# Pseudomonas aeruginosa aroE – Shikimate dehydrogenase (NADP(+))

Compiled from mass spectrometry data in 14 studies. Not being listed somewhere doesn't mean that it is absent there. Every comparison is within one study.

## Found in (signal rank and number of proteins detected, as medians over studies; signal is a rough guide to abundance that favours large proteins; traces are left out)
cultured cells	#1300 of 2900 (12 studies, middle half 1100 to 1500)
cultured cells (Pseudomonas aeruginosa with Pseudomonas phage WCHPA-P1)	#1600 of 3400 (1 study)
cultured cells (Pseudomonas aeruginosa with Pseudomonas phage phiKZ)	#1700 of 3300 (1 study)
pellicle biofilm	#1200 of 1800 (1 study)
intracellular in epithelial cells (Pseudomonas aeruginosa with Homo sapiens)	#2900 of 4200 (1 study)

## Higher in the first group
nutrient-replete growth vs 48 h nitrogen starvation [Pseudomonas aeruginosa UCBPP-PA14 cells in MOPS minimal medium]: 1.7x (n=4)
10 µM D3 vs DMSO [Pseudomonas aeruginosa PAO1 cells]: 1.9x (n=4)

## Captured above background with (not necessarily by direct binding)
heme probe IW28 vs DMSO [probe-labelled, biotin-enriched proteins from Pseudomonas aeruginosa PAO1 cells]: 2.5x (n=4)